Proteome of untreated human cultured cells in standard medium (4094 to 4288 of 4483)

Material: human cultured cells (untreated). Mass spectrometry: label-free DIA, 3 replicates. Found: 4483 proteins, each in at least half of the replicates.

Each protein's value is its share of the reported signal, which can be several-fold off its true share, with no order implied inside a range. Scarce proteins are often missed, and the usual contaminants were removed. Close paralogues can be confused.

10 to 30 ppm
{"gene_name": "AAK1", "description": "AP2 associated kinase 1"}
{"gene_name": "ADAT3", "description": "Probable inactive tRNA-specific adenosine deaminase-like protein 3"}
{"gene_name": "AGO2", "description": "Protein argonaute-2"}
{"gene_name": "ARID1A", "description": "AT-rich interactive domain-containing protein 1A"}
{"gene_name": "ARK2N", "description": "Protein ARK2N"}
{"gene_name": "ARL6", "description": "ADP-ribosylation factor-like protein 6"}
{"gene_name": "ARMH3", "description": "Armadillo-like helical domain-containing protein 3"}
{"gene_name": "BAG5", "description": "BAG family molecular chaperone regulator 5"}
{"gene_name": "BAZ1A", "description": "Bromodomain adjacent to zinc finger domain protein 1A"}
{"gene_name": "BCKDHB", "description": "2-oxoisovalerate dehydrogenase subunit beta, mitochondrial"}
{"gene_name": "BLOC1S5", "description": "Biogenesis of lysosome-related organelles complex 1 subunit 5"}
{"gene_name": "C11orf68", "description": "UPF0696 protein C11orf68"}
{"gene_name": "CDC16", "description": "Cell division cycle protein 16 homolog"}
{"gene_name": "CDC7", "description": "Cell division cycle 7-related protein kinase"}
{"gene_name": "CDK16", "description": "Cyclin-dependent kinase 16"}
{"gene_name": "CDK8/CDK19", "description": "Cyclin-dependent kinase 8"}
{"gene_name": "CDS2", "description": "Phosphatidate cytidylyltransferase 2"}
{"gene_name": "CIAO3", "description": "Cytosolic iron-sulfur assembly component 3"}
{"gene_name": "CKAP2", "description": "Cytoskeleton-associated protein 2"}
{"gene_name": "CMC4", "description": "Cx9C motif-containing protein 4"}
{"gene_name": "COA1", "description": "Cytochrome c oxidase assembly factor 1 homolog"}
{"gene_name": "COQ5", "description": "2-methoxy-6-polyprenyl-1,4-benzoquinol methylase, mitochondrial"}
{"gene_name": "CPNE8", "description": "Copine-8"}
{"gene_name": "CPSF4", "description": "Cleavage and polyadenylation specificity factor subunit 4"}
{"gene_name": "CTCF", "description": "Transcriptional repressor CTCF"}
{"gene_name": "CTDP1", "description": "RNA polymerase II subunit A C-terminal domain phosphatase"}
{"gene_name": "CUEDC2", "description": "CUE domain-containing protein 2"}
{"gene_name": "CWF19L2", "description": "CWF19-like protein 2"}
{"gene_name": "DCAF5", "description": "DDB1- and CUL4-associated factor 5"}
{"gene_name": "DCP2", "description": "m7GpppN-mRNA hydrolase"}
{"gene_name": "DHX34", "description": "Probable ATP-dependent RNA helicase DHX34"}
{"gene_name": "DMAP1", "description": "DNA methyltransferase 1-associated protein 1"}
{"gene_name": "DTL", "description": "Denticleless protein homolog"}
{"gene_name": "DYNC2LI1", "description": "Cytoplasmic dynein 2 light intermediate chain 1"}
{"gene_name": "ECT2", "description": "Protein ECT2"}
{"gene_name": "EOGT", "description": "EGF domain-specific O-linked N-acetylglucosamine transferase"}
{"gene_name": "EPN2", "description": "Epsin-2"}
{"gene_name": "ERCC3", "description": "General transcription and DNA repair factor IIH helicase/translocase subunit XPB"}
{"gene_name": "ESPL1", "description": "Separin"}
{"gene_name": "FNBP4", "description": "Formin-binding protein 4"}
{"gene_name": "GABPB1", "description": "GA-binding protein subunit beta-1"}
{"gene_name": "GDAP2", "description": "Ganglioside-induced differentiation-associated protein 2"}
{"gene_name": "GK", "description": "Glycerol kinase"}
{"gene_name": "GOSR1", "description": "Golgi SNAP receptor complex member 1"}
{"gene_name": "GPN3", "description": "GPN-loop GTPase 3"}
{"gene_name": "GPR107", "description": "Protein GPR107"}
{"gene_name": "GPRIN1", "description": "G protein-regulated inducer of neurite outgrowth 1"}
{"gene_name": "HDAC8", "description": "Histone deacetylase 8"}
{"gene_name": "HERC4", "description": "Probable E3 ubiquitin-protein ligase HERC4"}
{"gene_name": "HMMR", "description": "Hyaluronan mediated motility receptor"}
{"gene_name": "IAH1", "description": "Isoamyl acetate-hydrolyzing esterase 1 homolog"}
{"gene_name": "IFT74", "description": "Intraflagellar transport protein 74 homolog"}
{"gene_name": "IKBKB", "description": "Inhibitor of nuclear factor kappa-B kinase subunit beta"}
{"gene_name": "IQGAP3", "description": "Ras GTPase-activating-like protein IQGAP3"}
{"gene_name": "KAT2A", "description": "Histone acetyltransferase KAT2A"}
{"gene_name": "KIF22", "description": "Kinesin-like protein KIF22"}
{"gene_name": "KLHL11", "description": "Kelch-like protein 11"}
{"gene_name": "LLPH", "description": "Protein LLP homolog"}
{"gene_name": "MACO1", "description": "Macoilin"}
{"gene_name": "MAGED4", "description": "Melanoma-associated antigen D4"}
{"gene_name": "MAN1A2", "description": "Mannosyl-oligosaccharide 1,2-alpha-mannosidase IB"}
{"gene_name": "MED12", "description": "Mediator of RNA polymerase II transcription subunit 12"}
{"gene_name": "MED28", "description": "Mediator of RNA polymerase II transcription subunit 28"}
{"gene_name": "MIOS", "description": "GATOR2 complex protein MIOS"}
{"gene_name": "MTARC2", "description": "Mitochondrial amidoxime reducing component 2"}
{"gene_name": "MTERF4", "description": "Transcription termination factor 4, mitochondrial"}
{"gene_name": "MTMR2", "description": "Phosphatidylinositol-3,5-bisphosphate 3-phosphatase MTMR2"}
{"gene_name": "NAA16", "description": "N-alpha-acetyltransferase 16, NatA auxiliary subunit"}
{"gene_name": "NDE1", "description": "Nuclear distribution protein nudE homolog 1"}
{"gene_name": "NGLY1", "description": "Peptide-N(4)-(N-acetyl-beta-glucosaminyl)asparagine amidase"}
{"gene_name": "NLRX1", "description": "NLR family member X1"}
{"gene_name": "NSMCE2", "description": "E3 SUMO-protein ligase NSE2"}
{"gene_name": "OGFOD3", "description": "2-oxoglutarate and iron-dependent oxygenase domain-containing protein 3"}
{"gene_name": "OSBPL1A", "description": "Oxysterol-binding protein-related protein 1"}
{"gene_name": "PANK3", "description": "Pantothenate kinase 3"}
{"gene_name": "PAPOLG", "description": "Poly(A) polymerase gamma"}
{"gene_name": "PARP2", "description": "Poly [ADP-ribose] polymerase 2"}
{"gene_name": "PARS2", "description": "Probable proline--tRNA ligase, mitochondrial"}
{"gene_name": "PCIF1", "description": "mRNA (2'-O-methyladenosine-N(6)-)-methyltransferase"}
{"gene_name": "PHACTR4", "description": "Phosphatase and actin regulator 4"}
{"gene_name": "PLIN2", "description": "Perilipin-2"}
{"gene_name": "PNISR", "description": "Arginine/serine-rich protein PNISR"}
{"gene_name": "PNKP", "description": "Bifunctional polynucleotide phosphatase/kinase"}
{"gene_name": "PPP1R14C", "description": "Protein phosphatase 1 regulatory subunit 14C"}
{"gene_name": "PRRC2B", "description": "Protein PRRC2B"}
{"gene_name": "PTPN2", "description": "Tyrosine-protein phosphatase non-receptor type 2"}
{"gene_name": "PTPN9", "description": "Tyrosine-protein phosphatase non-receptor type 9"}
{"gene_name": "QSER1", "description": "Glutamine and serine-rich protein 1"}
{"gene_name": "RAD51AP1", "description": "RAD51-associated protein 1"}
{"gene_name": "RBM7", "description": "RNA binding motif protein 7"}
{"gene_name": "RBSN", "description": "Rabenosyn-5"}
{"gene_name": "RCCD1", "description": "RCC1 domain-containing protein 1"}
{"gene_name": "RFX1", "description": "MHC class II regulatory factor RFX1"}
{"gene_name": "RIF1", "description": "Telomere-associated protein RIF1"}
{"gene_name": "RILPL1", "description": "RILP-like protein 1"}
{"gene_name": "RIMOC1", "description": "RAB7A-interacting MON1-CCZ1 complex subunit 1"}
{"gene_name": "RNF14", "description": "E3 ubiquitin-protein ligase RNF14"}
{"gene_name": "RRM2B", "description": "Ribonucleoside-diphosphate reductase subunit M2 B"}
{"gene_name": "RTKN", "description": "Rhotekin"}
{"gene_name": "RUFY3", "description": "Protein RUFY3"}
{"gene_name": "RXRB", "description": "Retinoic acid receptor RXR-beta"}
{"gene_name": "SAP130", "description": "Histone deacetylase complex subunit SAP130"}
{"gene_name": "SBF1", "description": "SET binding factor 1"}
{"gene_name": "SGF29", "description": "SAGA-associated factor 29"}
{"gene_name": "SIRT3", "description": "NAD-dependent protein deacetylase sirtuin-3, mitochondrial"}
{"gene_name": "SLC4A2", "description": "Anion exchange protein 2"}
{"gene_name": "SMG5", "description": "Nonsense-mediated mRNA decay factor SMG5"}
{"gene_name": "SMG9", "description": "Nonsense-mediated mRNA decay factor SMG9"}
{"gene_name": "SULT1A1/SULT1A2", "description": "Sulfotransferase 1A1"}
{"gene_name": "TACC1", "description": "Transforming acidic coiled-coil-containing protein 1"}
{"gene_name": "TAF12", "description": "Transcription initiation factor TFIID subunit 12"}
{"gene_name": "TAF5", "description": "Transcription initiation factor TFIID subunit 5"}
{"gene_name": "TAF5L", "description": "TAF5-like RNA polymerase II p300/CBP-associated factor-associated factor 65 kDa subunit 5L"}
{"gene_name": "TAF9B", "description": "Transcription initiation factor TFIID subunit 9B"}
{"gene_name": "TARBP1", "description": "tRNA (guanosine(18)-2'-O)-methyltransferase TARBP1"}
{"gene_name": "THADA", "description": "tRNA (32-2'-O)-methyltransferase regulator THADA"}
{"gene_name": "TMT1A", "description": "Thiol S-methyltransferase TMT1A"}
{"gene_name": "TNRC6B", "description": "Trinucleotide repeat-containing gene 6B protein"}
{"gene_name": "TRAPPC6B", "description": "Trafficking protein particle complex subunit 6B"}
{"gene_name": "TRAPPC8", "description": "Trafficking protein particle complex subunit 8"}
{"gene_name": "TRIM27", "description": "Zinc finger protein RFP"}
{"gene_name": "TRIOBP", "description": "TRIO and F-actin-binding protein"}
{"gene_name": "TTI2", "description": "TELO2-interacting protein 2"}
{"gene_name": "TTK", "description": "Dual specificity protein kinase TTK"}
{"gene_name": "UNK", "description": "RING finger protein unkempt homolog"}
{"gene_name": "UTP14A", "description": "U3 small nucleolar RNA-associated protein 14 homolog A"}
{"gene_name": "UTP20", "description": "Small subunit processome component 20 homolog"}
{"gene_name": "VPS26C", "description": "Vacuolar protein sorting-associated protein 26C"}
{"gene_name": "VPS41", "description": "Vacuolar protein sorting-associated protein 41 homolog"}
{"gene_name": "VPS50", "description": "Syndetin"}
{"gene_name": "VSNL1", "description": "Visinin-like protein 1"}
{"gene_name": "WDR43", "description": "WD repeat-containing protein 43"}
{"gene_name": "WDR54", "description": "WD repeat-containing protein 54"}
{"gene_name": "XPO4", "description": "Exportin-4"}
{"gene_name": "YEATS4", "description": "YEATS domain-containing protein 4"}
{"gene_name": "YTHDC1", "description": "YTH domain-containing protein 1"}
{"gene_name": "YTHDF1", "description": "YTH domain-containing family protein 1"}
{"gene_name": "ZFAND6", "description": "AN1-type zinc finger protein 6"}
{"gene_name": "ZFC3H1", "description": "Zinc finger C3H1 domain-containing protein"}
{"gene_name": "ZMIZ1", "description": "Zinc finger MIZ domain-containing protein 1"}
{"gene_name": "ZNF346", "description": "Zinc finger protein 346"}
{"gene_name": "ZNG1F/ZNG1C/ZNG1E/…", "description": "Zinc-regulated GTPase metalloprotein activator 1F"}
{"gene_name": "ZYG11B", "description": "Protein zyg-11 homolog B"}

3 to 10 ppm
{"gene": "ADAMTS1", "description": "A disintegrin and metalloproteinase with thrombospondin motifs 1"}
{"gene": "AKAP8", "description": "A-kinase anchor protein 8"}
{"gene": "AKT2", "description": "RAC-beta serine/threonine-protein kinase"}
{"gene": "ARHGAP5", "description": "Rho GTPase-activating protein 5"}
{"gene": "AVEN", "description": "Cell death regulator Aven"}
{"gene": "CASP2", "description": "Caspase-2"}
{"gene": "CCDC8", "description": "Coiled-coil domain containing 8"}
{"gene": "CHAMP1", "description": "Chromosome alignment-maintaining phosphoprotein 1"}
{"gene": "CHEK2", "description": "Serine/threonine-protein kinase Chk2"}
{"gene": "CLN6", "description": "Ceroid-lipofuscinosis neuronal protein 6"}
{"gene": "CNOT4", "description": "CCR4-NOT transcription complex subunit 4"}
{"gene": "DMD", "description": "Dystrophin"}
{"gene": "EED", "description": "Polycomb protein EED"}
{"gene": "EEF1AKMT4", "description": "EEF1A lysine methyltransferase 4"}
{"gene": "FLOT1", "description": "Flotillin-1"}
{"gene": "FLOT2", "description": "Flotillin-2"}
{"gene": "GTSE1", "description": "G2 and S phase-expressed protein 1"}
{"gene": "HAUS3", "description": "HAUS augmin-like complex subunit 3"}
{"gene": "INTS10", "description": "Integrator complex subunit 10"}
{"gene": "LONP2", "description": "Lon protease homolog 2, peroxisomal"}
{"gene": "MKI67", "description": "Proliferation marker protein Ki-67"}
{"gene": "MPRIP", "description": "Myosin phosphatase Rho-interacting protein"}
{"gene": "MYO9B", "description": "Unconventional myosin-IXb"}
{"gene": "NSRP1", "description": "Nuclear speckle splicing regulatory protein 1"}
{"gene": "NVL", "description": "Nuclear valosin-containing protein-like"}
{"gene": "P3H3", "description": "Prolyl 3-hydroxylase 3"}
{"gene": "PDS5B", "description": "Sister chromatid cohesion protein PDS5 homolog B"}
{"gene": "PHKB", "description": "Phosphorylase b kinase regulatory subunit beta"}
{"gene": "PIKFYVE", "description": "1-phosphatidylinositol 3-phosphate 5-kinase"}
{"gene": "PNPLA6", "description": "Patatin-like phospholipase domain-containing protein 6"}
{"gene": "POM121C/POM121", "description": "Nuclear envelope pore membrane protein POM 121C"}
{"gene": "RBM34", "description": "RNA-binding protein 34"}
{"gene": "RBPJ", "description": "Recombining binding protein suppressor of hairless"}
{"gene": "SAMD4B", "description": "Protein Smaug homolog 2"}
{"gene": "SELENOO", "description": "Protein adenylyltransferase SelO, mitochondrial"}
{"gene": "SLC7A11", "description": "Cystine/glutamate transporter"}
{"gene": "SPG7", "description": "Mitochondrial inner membrane m-AAA protease component paraplegin"}
{"gene": "SUGP2", "description": "SURP and G-patch domain-containing protein 2"}
{"gene": "TCP11L1", "description": "T-complex protein 11-like protein 1"}
{"gene": "TMEM106B", "description": "Transmembrane protein 106B"}
{"gene": "TMEM259", "description": "Membralin"}
{"gene": "TOP3B", "description": "DNA topoisomerase 3-beta-1"}
{"gene": "TUT4", "description": "Terminal uridylyltransferase 4"}
{"gene": "TUT7", "description": "Terminal uridylyltransferase 7"}
{"gene": "ULK3", "description": "Serine/threonine-protein kinase ULK3"}
{"gene": "VMA22", "description": "Vacuolar ATPase assembly protein VMA22"}
{"gene": "WDR59", "description": "GATOR2 complex protein WDR59"}
{"gene": "YEATS2", "description": "YEATS domain-containing protein 2"}
{"gene": "ZC3H13", "description": "Zinc finger CCCH domain-containing protein 13"}
{"gene": "ZFAND5", "description": "AN1-type zinc finger protein 5"}
{"gene": "ZGPAT", "description": "Zinc finger CCCH-type with G patch domain-containing protein"}
{"gene": "ZZEF1", "description": "Zinc finger ZZ-type and EF-hand domain-containing protein 1"}